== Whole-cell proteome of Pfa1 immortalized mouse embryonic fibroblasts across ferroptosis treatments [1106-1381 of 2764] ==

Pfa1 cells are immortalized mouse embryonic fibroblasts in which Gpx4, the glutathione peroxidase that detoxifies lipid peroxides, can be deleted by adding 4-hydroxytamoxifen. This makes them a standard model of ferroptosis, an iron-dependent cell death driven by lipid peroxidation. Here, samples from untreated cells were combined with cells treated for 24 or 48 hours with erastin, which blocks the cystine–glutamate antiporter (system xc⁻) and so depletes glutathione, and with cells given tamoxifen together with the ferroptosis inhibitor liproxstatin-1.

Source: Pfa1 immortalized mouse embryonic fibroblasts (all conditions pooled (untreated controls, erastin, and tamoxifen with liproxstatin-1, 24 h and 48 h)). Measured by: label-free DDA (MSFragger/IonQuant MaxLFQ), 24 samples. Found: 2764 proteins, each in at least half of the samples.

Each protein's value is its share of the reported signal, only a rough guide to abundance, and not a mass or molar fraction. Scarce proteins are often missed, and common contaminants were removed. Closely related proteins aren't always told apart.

rank	gene name	protein name	share (ppm)	seen in
1106	Camk2d	Calcium/calmodulin-dependent protein kinase type II subunit delta	87	24/24
1107	Dhfr	Dihydrofolate reductase	87	24/24
1108	Cdan1	Codanin-1	87	24/24
1109	Noc2l	Nucleolar complex protein 2 homolog	87	24/24
1110	Dnpep	Aspartyl aminopeptidase	87	22/24
1111	Rcn2	Reticulocalbin-2	86	24/24
1112	Pgrmc2	Membrane-associated progesterone receptor component 2	86	24/24
1113	Ephx1	Epoxide hydrolase 1	86	24/24
1114	Ppm1g	Protein phosphatase 1G	85	24/24
1115	Idh1	Isocitrate dehydrogenase [NADP] cytoplasmic	85	20/24
1116	Pmpca	Mitochondrial-processing peptidase subunit alpha	85	24/24
1117	Glg1	Golgi apparatus protein 1	85	24/24
1118	Ttn	Titin	85	24/24
1119	Wdr3	WD repeat-containing protein 3	85	24/24
1120	Rfc3	Replication factor C subunit 3	85	24/24
1121	Pitpnb	Phosphatidylinositol transfer protein beta isoform	84	20/24
1122	Poldip3	Polymerase delta-interacting protein 3	84	24/24
1123	Ppfibp1	Liprin-beta-1	84	24/24
1124	Pfdn5	Prefoldin subunit 5	84	24/24
1125	Mogs	Mannosyl-oligosaccharide glucosidase	84	24/24
1126	Rpa2	Replication protein A 32 kDa subunit	84	24/24
1127	Ddx42	ATP-dependent RNA helicase DDX42	84	22/24
1128	Cnpy2	Protein canopy homolog 2	83	24/24
1129	Bcap31	B-cell receptor-associated protein 31	83	24/24
1130	Trnt1	CCA tRNA nucleotidyltransferase 1, mitochondrial	83	24/24
1131	Aldh3a1	Aldehyde dehydrogenase, dimeric NADP-preferring	82	24/24
1132	Ipo9	Importin-9	82	24/24
1133	Ccdc47	PAT complex subunit CCDC47	82	24/24
1134	Nip7	60S ribosome subunit biogenesis protein NIP7 homolog	81	24/24
1135	Uqcrb	Cytochrome b-c1 complex subunit 7	81	24/24
1136	Nup50	Nuclear pore complex protein Nup50	81	24/24
1137	Reep5	Receptor expression-enhancing protein 5	81	24/24
1138	Klc1	Kinesin light chain 1	81	24/24
1139	Ythdf2	YTH domain-containing family protein 2	81	24/24
1140	Otub1	Ubiquitin thioesterase OTUB1	81	24/24
1141	Stt3a	Dolichyl-diphosphooligosaccharide--protein glycosyltransferase subunit STT3A	81	24/24
1142	Sart3	Spliceosome associated factor 3, U4/U6 recycling protein	81	24/24
1143	Phf5a	PHD finger-like domain-containing protein 5A	80	24/24
1144	Elp1	Elongator complex protein 1	80	24/24
1145	Nampt	Nicotinamide phosphoribosyltransferase	80	21/24
1146	Gmfb	Glia maturation factor beta	80	23/24
1147	Lrrfip1	Leucine-rich repeat flightless-interacting protein 1	80	24/24
1148	Sdhb	Succinate dehydrogenase [ubiquinone] iron-sulfur subunit, mitochondrial	80	24/24
1149	Anln	Anillin	80	22/24
1150	Usp47	Ubiquitin carboxyl-terminal hydrolase 47	80	24/24
1151	Nob1	RNA-binding protein NOB1	79	24/24
1152	Fbln2	Fibulin-2	79	24/24
1153	Bysl	Bystin	79	24/24
1154	Itga5	Integrin alpha-5	79	24/24
1155	Pebp1	Phosphatidylethanolamine-binding protein 1	79	24/24
1156	Ncaph	Condensin complex subunit 2	79	24/24
1157	Gsr	Glutathione reductase, mitochondrial	79	23/24
1158	SVDDYQECYLAMVPSHAVVAR	Serotransferrin	79	24/24
1159	Eef1e1	Eukaryotic translation elongation factor 1 epsilon-1	79	24/24
1160	Cpsf6	Cleavage and polyadenylation specificity factor subunit 6	78	24/24
1161	Lrpap1	Alpha-2-macroglobulin receptor-associated protein	78	24/24
1162	Acot2	Acyl-coenzyme A thioesterase 2, mitochondrial	78	24/24
1163	Snx1	Sorting nexin-1	78	24/24
1164	Rpa3	Replication protein A 14 kDa subunit	78	24/24
1165	Blvra	Biliverdin reductase A	78	20/24
1166	Sec23ip	SEC23-interacting protein	77	24/24
1167	Dcakd	Dephospho-CoA kinase domain-containing protein	77	24/24
1168	Gnb1	Guanine nucleotide-binding protein G(I)/G(S)/G(T) subunit beta-1	77	24/24
1169	Pdlim5	PDZ and LIM domain protein 5	77	24/24
1170	Hmox2	Heme oxygenase 2	77	24/24
1171	Palld	Palladin	76	24/24
1172	Mrpl12	Large ribosomal subunit protein bL12m	76	24/24
1173	Maoa	Amine oxidase [flavin-containing] A	76	24/24
1174	Vps4b	Vacuolar protein sorting-associated protein 4B	76	24/24
1175	Bzw2	eIF5-mimic protein 1	76	24/24
1176	Bclaf1	Bcl-2-associated transcription factor 1	76	24/24
1177	Ppie	Peptidyl-prolyl cis-trans isomerase E	75	23/24
1178	Cyb5r1	NADH-cytochrome b5 reductase 1	75	24/24
1179	Timm9	Mitochondrial import inner membrane translocase subunit Tim9	75	24/24
1180	Scpep1	Retinoid-inducible serine carboxypeptidase	75	24/24
1181	Rpl7l1	Large ribosomal subunit protein uL30-like 1	75	24/24
1182	Pfkp	ATP-dependent 6-phosphofructokinase, platelet type	75	24/24
1183	Map2k1	Dual specificity mitogen-activated protein kinase kinase 1	75	24/24
1184	Carm1	Histone-arginine methyltransferase CARM1	75	24/24
1185	Edc4	Enhancer of mRNA-decapping protein 4	74	24/24
1186	Rbm8a	RNA-binding protein 8A	74	22/24
1187	Atp5if1	ATPase inhibitor, mitochondrial	74	24/24
1188	Cyfip1	Cytoplasmic FMR1-interacting protein 1	74	24/24
1189	Nhp2	H/ACA ribonucleoprotein complex subunit 2	74	24/24
1190	Atp6v1b2	V-type proton ATPase subunit B, brain isoform	74	24/24
1191	Snrpe	Small nuclear ribonucleoprotein E	74	24/24
1192	Pacsin2	Protein kinase C and casein kinase substrate in neurons protein 2	74	22/24
1193	Myo9b	Unconventional myosin-IXb	73	22/24
1194	Gtf2f2	General transcription factor IIF subunit 2	73	20/24
1195	Lamp1	Lysosome-associated membrane glycoprotein 1	73	24/24
1196	Glo1	Lactoylglutathione lyase	73	20/24
1197	Trmt112	Multifunctional methyltransferase subunit TRM112-like protein	73	24/24
1198	Utp20	Small subunit processome component 20 homolog	73	24/24
1199	Pfdn1	Prefoldin subunit 1	73	20/24
1200	Hnrnpul2	Heterogeneous nuclear ribonucleoprotein U-like protein 2	73	24/24
1201	Ppp1cc	Serine/threonine-protein phosphatase PP1-gamma catalytic subunit	72	24/24
1202	Elob	Elongin-B	72	24/24
1203	Tsfm	Elongation factor Ts, mitochondrial	72	24/24
1204	U2surp	U2 snRNP-associated SURP motif-containing protein	71	24/24
1205	Arl3	ADP-ribosylation factor-like protein 3	71	24/24
1206	Cbx5	Chromobox protein homolog 5	71	24/24
1207	Smarca4	SWI/SNF-related matrix-associated actin-dependent regulator of chromatin subfamily A member 4	71	24/24
1208	Sgta	Small glutamine-rich tetratricopeptide repeat-containing protein alpha	71	24/24
1209	Cul2	Cullin-2	71	24/24
1210	Ap1b1	AP-1 complex subunit beta-1	71	24/24
1211	Suclg2	Succinate--CoA ligase [GDP-forming] subunit beta, mitochondrial	71	24/24
1212	Tbca	Tubulin-specific chaperone A	71	20/24
1213	Crtap	Cartilage-associated protein	71	24/24
1214	Eny2	Transcription and mRNA export factor ENY2	71	22/24
1215	Nup160	Nuclear pore complex protein Nup160	71	24/24
1216	Ddr2	Discoidin domain-containing receptor 2	71	18/24
1217	Ppp1r14b	Protein phosphatase 1 regulatory subunit 14B	70	20/24
1218	Ndufs1	NADH-ubiquinone oxidoreductase 75 kDa subunit, mitochondrial	70	24/24
1219	Letm1	Mitochondrial proton/calcium exchanger protein	70	24/24
1220	Cers5	Ceramide synthase 5	70	24/24
1221	Atp5f1e	ATP synthase F(1) complex subunit epsilon, mitochondrial	70	24/24
1222	Rhoc	Rho-related GTP-binding protein RhoC	69	24/24
1223	Nrdc	Nardilysin	69	19/24
1224	Grb2	Growth factor receptor-bound protein 2	69	20/24
1225	Drg2	Developmentally-regulated GTP-binding protein 2	68	24/24
1226	Aldh7a1	Alpha-aminoadipic semialdehyde dehydrogenase	68	22/24
1227	Cyrib	CYFIP-related Rac1 interactor B	68	24/24
1228	Ppp1r18	Phostensin	68	24/24
1229	Aco1	Cytoplasmic aconitate hydratase	68	16/24
1230	Ubr4	E3 ubiquitin-protein ligase UBR4	68	24/24
1231	Dad1	Dolichyl-diphosphooligosaccharide--protein glycosyltransferase subunit DAD1	68	24/24
1232	Fkbp2	Peptidyl-prolyl cis-trans isomerase FKBP2	68	24/24
1233	Ogfr	Opioid growth factor receptor	67	24/24
1234	Idh3g	Isocitrate dehydrogenase [NAD] subunit gamma 1, mitochondrial	67	24/24
1235	Heatr3	HEAT repeat-containing protein 3	67	24/24
1236	Tial1	Nucleolysin TIAR	67	24/24
1237	Nudt5	ADP-sugar pyrophosphatase	67	24/24
1238	Rnps1	RNA-binding protein with serine-rich domain 1	66	24/24
1239	Tjp1	Tight junction protein 1	66	24/24
1240	Hnrnpdl	Heterogeneous nuclear ribonucleoprotein D-like	66	24/24
1241	Pcnp	PEST proteolytic signal-containing nuclear protein	66	20/24
1242	Cops6	COP9 signalosome complex subunit 6	66	23/24
1243	Snrpc	U1 small nuclear ribonucleoprotein C	66	24/24
1244	Picalm	Phosphatidylinositol-binding clathrin assembly protein	65	24/24
1245	Ctbp2	C-terminal-binding protein 2	65	24/24
1246	Cd9	CD9 antigen	65	24/24
1247	Plp2	Proteolipid protein 2	65	24/24
1248	Man2a1	Alpha-mannosidase 2	65	24/24
1249	FAM120A	Constitutive coactivator of PPAR-gamma-like protein 1	65	24/24
1250	Kiaa1671	Uncharacterized protein KIAA1671	65	17/24
1251	Sri	Sorcin	65	23/24
1252	Cpsf2	Cleavage and polyadenylation specificity factor subunit 2	65	24/24
1253	Bag2	BAG family molecular chaperone regulator 2	65	24/24
1254	Nol11	Nucleolar protein 11	64	24/24
1255	Txndc9	Thioredoxin domain-containing protein 9	64	24/24
1256	Txndc17	Thioredoxin domain-containing protein 17	64	24/24
1257	Usp7	Ubiquitin carboxyl-terminal hydrolase 7	64	24/24
1258	Phax	Phosphorylated adapter RNA export protein	64	21/24
1259	Abracl	Costars family protein ABRACL	64	20/24
1260	Bak1	Bcl-2 homologous antagonist/killer	64	24/24
1261	Cip2a	Protein CIP2A	64	24/24
1262	Wdr46	WD repeat-containing protein 46	64	24/24
1263	Map1s	Microtubule-associated protein 1S	64	24/24
1264	Dbn1	Drebrin	64	24/24
1265	Gapvd1	GTPase-activating protein and VPS9 domain-containing protein 1	63	20/24
1266	Mtatp8	ATP synthase F(0) complex subunit 8	63	21/24
1267	Pycr3	Pyrroline-5-carboxylate reductase 3	63	24/24
1268	Adk	Adenosine kinase	63	24/24
1269	Ralb	Ras-related protein Ral-B	63	24/24
1270	Rrm2	Ribonucleoside-diphosphate reductase subunit M2	63	24/24
1271	Ptms	Parathymosin	63	20/24
1272	Bri3bp	BRI3-binding protein	63	24/24
1273	Gatad2b	Transcriptional repressor p66-beta	63	24/24
1274	Nufip2	FMR1-interacting protein NUFIP2	63	24/24
1275	Psmd9	26S proteasome non-ATPase regulatory subunit 9	63	24/24
1276	Far1	Fatty acyl-CoA reductase 1	62	24/24
1277	Hells	Lymphocyte-specific helicase	62	24/24
1278	SUMO1	Small ubiquitin-related modifier 1	62	24/24
1279	Clns1a	Methylosome subunit pICln	62	19/24
1280	Cope	Coatomer subunit epsilon	62	24/24
1281	Polr2b	DNA-directed RNA polymerase II subunit RPB2	62	24/24
1282	Tbc1d15	TBC1 domain family member 15	61	24/24
1283	Emc8	ER membrane protein complex subunit 8	61	24/24
1284	Atp5mk	ATP synthase F(0) complex subunit k, mitochondrial	61	24/24
1285	Ddx20	Probable ATP-dependent RNA helicase DDX20	61	24/24
1286	Esyt1	Extended synaptotagmin-1	61	24/24
1287	Eif2b5	Translation initiation factor eIF2B subunit epsilon	61	24/24
1288	Csnk2a2	Casein kinase II subunit alpha'	61	24/24
1289	Mtx2	Metaxin-2	61	24/24
1290	Hmgb3	High mobility group protein B3	61	20/24
1291	Aatf	Protein AATF	61	24/24
1292	Agps	Alkyldihydroxyacetonephosphate synthase, peroxisomal	60	24/24
1293	Polr1d	DNA-directed RNA polymerases I and III subunit RPAC2	60	24/24
1294	Ddx19a	ATP-dependent RNA helicase DDX19A	60	24/24
1295	Acadl	Long-chain specific acyl-CoA dehydrogenase, mitochondrial	60	24/24
1296	Atp6v1g1	V-type proton ATPase subunit G 1	60	24/24
1297	Elac2	Zinc phosphodiesterase ELAC protein 2	60	21/24
1298	Parva	Alpha-parvin	60	22/24
1299	Glrx5	Glutaredoxin-related protein 5, mitochondrial	60	24/24
1300	Ilk	Scaffold protein ILK	60	24/24
1301	Actl6a	Actin-like protein 6A	60	24/24
1302	Cnot1	CCR4-NOT transcription complex subunit 1	60	24/24
1303	Luc7l	Putative RNA-binding protein Luc7-like 1	60	24/24
1304	Arfip1	Arfaptin-1	60	24/24
1305	Ppp1r12a	Protein phosphatase 1 regulatory subunit 12A	60	24/24
1306	TAGWNIPMGLLYSK	Serotransferrin	60	24/24
1307	Txndc12	Thioredoxin domain-containing protein 12	60	24/24
1308	Trim47	E3 ubiquitin-protein ligase TRIM47	60	24/24
1309	Papss1	Bifunctional 3'-phosphoadenosine 5'-phosphosulfate synthase 1	60	23/24
1310	Cdh2	Cadherin-2	60	24/24
1311	Fth1	Ferritin heavy chain	60	23/24
1312	Ppp2r5c	Serine/threonine-protein phosphatase 2A 56 kDa regulatory subunit gamma isoform	60	23/24
1313	Slc1a4	Neutral amino acid transporter A	59	24/24
1314	Cul4b	Cullin-4B	59	23/24
1315	Nup35	Nucleoporin NUP35	59	24/24
1316	Nap1l4	Nucleosome assembly protein 1-like 4	59	24/24
1317	Myo7a	Unconventional myosin-VIIa	59	24/24
1318	Bcas2	Pre-mRNA-splicing factor SPF27	59	24/24
1319	Nudcd1	NudC domain-containing protein 1	59	24/24
1320	Acad9	Complex I assembly factor ACAD9, mitochondrial	59	24/24
1321	Fam98a	Protein FAM98A	58	24/24
1322	Mphosph10	U3 small nucleolar ribonucleoprotein protein MPP10	58	24/24
1323	Ube2v2	Ubiquitin-conjugating enzyme E2 variant 2	58	20/24
1324	Chchd2	Coiled-coil-helix-coiled-coil-helix domain-containing protein 2	58	22/24
1325	Snx12	Sorting nexin-12	58	20/24
1326	Esf1	ESF1 homolog	58	24/24
1327	Srsf9	Serine/arginine-rich splicing factor 9	58	24/24
1328	Htatsf1	17S U2 SnRNP complex component HTATSF1	58	17/24
1329	Clpp	ATP-dependent Clp protease proteolytic subunit, mitochondrial	57	24/24
1330	Rab1b	Ras-related protein Rab-1B	57	24/24
1331	Rnpep	Aminopeptidase B	57	20/24
1332	Cul3	Cullin-3	57	24/24
1333	Ppme1	Protein phosphatase methylesterase 1	57	21/24
1334	Pdgfrb	Platelet-derived growth factor receptor beta	57	21/24
1335	Sf3b4	Splicing factor 3B subunit 4	57	24/24
1336	Sf3a2	Splicing factor 3A subunit 2	57	24/24
1337	Yme1l1	ATP-dependent zinc metalloprotease YME1L1	56	24/24
1338	Fkbp1a	Peptidyl-prolyl cis-trans isomerase FKBP1A	56	17/24
1339	Cux1	Homeobox protein cut-like 1	56	24/24
1340	C4b	Complement C4-B	56	20/24
1341	Rrp1	Ribosomal RNA processing protein 1 homolog A	56	24/24
1342	Lrrc40	Leucine-rich repeat-containing protein 40	56	24/24
1343	Sar1a	Small COPII coat GTPase SAR1A	56	24/24
1344	Kif4	Chromosome-associated kinesin KIF4	56	24/24
1345	Gsk3b	Glycogen synthase kinase-3 beta	56	24/24
1346	Cndp2	Cytosolic non-specific dipeptidase	56	21/24
1347	Nop16	Nucleolar protein 16	56	24/24
1348	Mcmbp	Mini-chromosome maintenance complex-binding protein	55	24/24
1349	Slirp	SRA stem-loop-interacting RNA-binding protein, mitochondrial	55	24/24
1350	Cavin2	Caveolae-associated protein 2	55	24/24
1351	Fam162a	Protein FAM162A	55	24/24
1352	Cdkn2a	Tumor suppressor ARF	55	24/24
1353	Spcs2	Signal peptidase complex subunit 2	55	24/24
1354	Mepce	7SK snRNA methylphosphate capping enzyme	55	24/24
1355	Ap3d1	AP-3 complex subunit delta-1	55	24/24
1356	Utp14a	U3 small nucleolar RNA-associated protein 14 homolog A	54	24/24
1357	Pspc1	Paraspeckle component 1	54	24/24
1358	Stam2	Signal transducing adapter molecule 2	54	24/24
1359	Slc29a1	Equilibrative nucleoside transporter 1	54	24/24
1360	Ankrd17	Ankyrin repeat domain-containing protein 17	54	24/24
1361	Nop14	Nucleolar protein 14	54	24/24
1362	Supt5h	Transcription elongation factor SPT5	54	24/24
1363	Hnrnpul1	Heterogeneous nuclear ribonucleoprotein U-like protein 1	54	24/24
1364	Smu1	WD40 repeat-containing protein SMU1	54	24/24
1365	Vbp1	Prefoldin subunit 3	54	24/24
1366	Mrps27	Small ribosomal subunit protein mS27	54	24/24
1367	Fkbp5	Peptidyl-prolyl cis-trans isomerase FKBP5	54	24/24
1368	Npc2	NPC intracellular cholesterol transporter 2	54	24/24
1369	Ccar1	Cell division cycle and apoptosis regulator protein 1	54	24/24
1370	Sympk	Symplekin	54	24/24
1371	Ap1g1	AP-1 complex subunit gamma-1	54	24/24
1372	Pdxdc1	Pyridoxal-dependent decarboxylase domain-containing protein 1	54	24/24
1373	Dap	Death-associated protein 1	53	24/24
1374	Mob1a	MOB kinase activator 1A	53	21/24
1375	Tmed2	Transmembrane emp24 domain-containing protein 2	53	24/24
1376	Mapk3	Mitogen-activated protein kinase 3	53	22/24
1377	Ctsd	Cathepsin D	53	24/24
1378	Rprd1b	Regulation of nuclear pre-mRNA domain-containing protein 1B	53	24/24
1379	Adh7	All-trans-retinol dehydrogenase [NAD(+)] ADH7	52	20/24
1380	Rab6a	Ras-related protein Rab-6A	52	24/24
1381	Srsf10	Serine/arginine-rich splicing factor 10	52	24/24